PPP4R3A – SMEK homolog 1 in Sus scrofa [A0A286ZXV3]

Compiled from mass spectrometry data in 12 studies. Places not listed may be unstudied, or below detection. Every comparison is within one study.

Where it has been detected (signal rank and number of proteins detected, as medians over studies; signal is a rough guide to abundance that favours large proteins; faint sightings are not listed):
- granulosa cells; rank 1400 of 3700 (2 studies, 930 to 1800)
- pituitary gland; rank 2400 of 6400 (1 study)
- endometrium; rank 2300 of 5100 (1 study)
- peripheral blood mononuclear cells; rank 1700 of 2800 (1 study)
- pancreatic ductal organoids; rank 3100 of 8300 (1 study)
- stomach pylorus; rank 1900 of 3000 (1 study)
- liver; rank 3000 of 5600 (1 study)
- pancreas; rank 3300 of 6500 (2 studies, 3100 to 3500)
- anterior pituitary cells; rank 3800 of 6400 (1 study)
- lung; rank 4000 of 6100 (1 study)